**Trypanosoma brucei Tb927.10.12260 (cytosolic nonspecific dipeptidase, putative)**

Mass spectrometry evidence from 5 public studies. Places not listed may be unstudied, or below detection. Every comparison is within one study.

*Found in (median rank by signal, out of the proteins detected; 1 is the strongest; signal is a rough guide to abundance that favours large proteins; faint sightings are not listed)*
- cultured cells	#130 of 3700 (3 studies, 94 to 810)
- bloodstream form	#1000 of 3900 (1 study)

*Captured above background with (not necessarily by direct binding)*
- TbVPS23 pull-down vs untagged control pull-down — anti-GFP pull-downs from cryomilled Trypanosoma brucei cells — 2.3x (n=2)